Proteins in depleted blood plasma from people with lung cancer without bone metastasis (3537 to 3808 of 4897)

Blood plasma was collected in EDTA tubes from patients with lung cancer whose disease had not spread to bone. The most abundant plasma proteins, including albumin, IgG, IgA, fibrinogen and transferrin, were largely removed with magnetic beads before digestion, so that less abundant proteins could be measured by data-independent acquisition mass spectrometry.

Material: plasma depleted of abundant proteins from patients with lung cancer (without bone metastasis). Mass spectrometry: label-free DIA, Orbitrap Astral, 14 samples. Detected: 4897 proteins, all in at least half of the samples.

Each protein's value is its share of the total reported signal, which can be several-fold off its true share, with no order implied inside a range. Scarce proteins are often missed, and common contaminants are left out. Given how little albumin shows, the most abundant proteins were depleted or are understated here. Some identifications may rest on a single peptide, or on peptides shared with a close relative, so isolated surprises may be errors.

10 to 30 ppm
ABCA3
ABHD13
ABHD4
ACP5
ACTN2
ACYP2
ADK
ADRM1
AIDA
AIP
ALDOC
ANAPC1
ANKMY2
ANPEP
AP1G2
APOBEC3G
ARFGAP2
ARHGAP25
ARMT1
ARRB2
ARSD
ASCC2
ASRGL1
ATAD3B
ATG2A
ATG2B
ATL2
ATPAF1
B3GNT2
BAG5
BAX
BCR
BIRC6
BLOC1S3
BORCS8
BSCL2
BTN3A1
C17orf75
CAPN7
CARD16
CASP2
CC2D1A
CD244
CDC16
CDC23
CDC26
CDC27
CDK2
CHCHD4
CIAPIN1
COG1
COG2
COL14A1
COL5A3
CRACR2A
CUTA
CXCL10
CYBB
CYFIP2
CYTH1
DCAF11
DCK
DCP1A
DDHD1
DECR2
DENND4B
DIAPH3
DMXL1
DNAJC5
DNPH1
DPP9
EEFSEC
EIF2A
ELN
ELOVL1
EMC4
EPM2AIP1
EPX
FAM241A
FCGRT
FMO5
FRY
GABARAPL2
GALC
GALE
GALNT12
GFM1
GLRX
GNAI1
GPAT4
GPR89A/GPR89B
GRB10
GRTP1
HABP4
HARS2
HEATR5A
HEBP1
HGH1
HMGN2/HMGN3
HNRNPD
HNRNPR
IFITM3
IGBP1
IGHV1-3
IL1RAP
ILF2
IPO9
IRAK1
IRAK3
ISG15
ITGB2
KDELR1
KLHDC1
LAMB2
LAT2
LCN2
LEMD2
LEPROT
LIN7C
LMF1
LRP1
LYST
MACROD1
MAEA
MAN1A2
MAP2K7
MAT2B
MFAP5
MFGE8
MIX23
MMAB
MMP9
MMRN2
MON1B
MRPL11
MRPL16
MRPL27
MRPL3
MRPL44
MRPL47
MRPL53
MRPS26
MRPS34
MTAP
MTHFS
MX1
MYL4
NAA35
NAA50
NAA80
NADSYN1
NDUFAF2
NDUFAF6
NEDD4
NF1
NFX1
NOTCH3
NTPCR
ODR4
P2RY1
PABPC4
PAFAH1B2
PARL
PCBD2
PDE12
PDE6D
PDXDC1
PEF1
PHAF1
PI4K2A
PIGB
PIGN
PIK3R4
PITPNA
PLEKHO1
PLIN3
PNPLA8
PNPO
POLG2
PPP1R3D
PRKAR1B
PRKX
PTGDS
PTGES2
PTK7
PTPRG
PTRHD1
PYCR2
RABGAP1L
RABIF
RAE1
RALBP1
RANBP9
RBX1
RCN2
RDH13
REEP4
RIMOC1
RMND1
RPL27
RPL38
RPS21
RPTOR
SCGB1D2
SELENOI
SERBP1
SETSIP/SET
SIKE1
SIRT2
SLC1A5
SLC25A46
SLC35A3
SLC66A3
SLC7A5
SMCR8
SMIM7
SNN
SNX12
SOS1
SPART
SPAST
SPINK5
SPNS1
SPON2
SRM
SRSF1
SSB
SSH1
STAM
STON1
STRIP1
STX16
STX17
SVIP
TACO1
TAMM41
TANK
TAPBPL
TBC1D20
TBC1D24
TBCE
TFCP2
THSD4
TMEM147
TMEM50B
TMEM65
TRADD
TRAPPC14
TRAPPC2/TRAPPC2B
TRIP6
TRPM4
TRPV2
TSKU
TUBGCP4
TVP23B
TXNDC17
TXNDC9
TYK2
UBE4B
UBXN4
UCKL1
UQCR11
USP12
UTS2B
VNN1
VPS50
VPS8
WDR81
WIPI1
WRAP73
YTHDC2
ZC3H7A